YHP1, Homeobox protein YHP1 in Saccharomyces cerevisiae

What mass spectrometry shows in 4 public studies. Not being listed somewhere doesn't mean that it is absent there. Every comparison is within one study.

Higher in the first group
  W303 Saccharomyces cerevisiae cells synchronized in G1 with alpha factor and released | nocodazole mitotic arrest (90 min) vs early S-phase (30 min) after release from G1 | 1.7-fold (n=3)

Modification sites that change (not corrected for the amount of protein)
  S101 phosphorylation (Q04116): Saccharomyces cerevisiae wild-type cells grown in synthetic dextrose complete medium | nitrogen starvation vs exponential growth, wild type | 5.3-fold lower (n=6)
  S325 phosphorylation (Q04116): Saccharomyces cerevisiae cells grown in SD medium | PKA inhibitor vs untreated, in exponential growth | 5-fold lower (n=3)
  S325 phosphorylation (Q04116): Saccharomyces cerevisiae wild-type cells grown in synthetic dextrose complete medium | nitrogen starvation vs exponential growth, wild type | 3-fold lower (n=6)
  S325 phosphorylation (Q04116): Saccharomyces cerevisiae BY4741 cells | starvation vs exponential growth | quantified only in Exponential (n=2)
  T139 phosphorylation (Q04116): W303 Saccharomyces cerevisiae cells synchronized in G1 with alpha factor and released | nocodazole mitotic arrest (90 min) vs early S-phase (30 min) after release from G1 | 3-fold higher (n=3)
  T139 phosphorylation (Q04116): Saccharomyces cerevisiae wild-type cells grown in synthetic dextrose complete medium | nitrogen starvation vs exponential growth, wild type | 14-fold lower (n=6)
  T293 phosphorylation (Q04116): Saccharomyces cerevisiae wild-type cells grown in synthetic dextrose complete medium | nitrogen starvation vs exponential growth, wild type | 5.3-fold lower (n=6)
  T89 phosphorylation (Q04116): Saccharomyces cerevisiae wild-type cells grown in synthetic dextrose complete medium | nitrogen starvation vs exponential growth, wild type | 11-fold lower (n=6)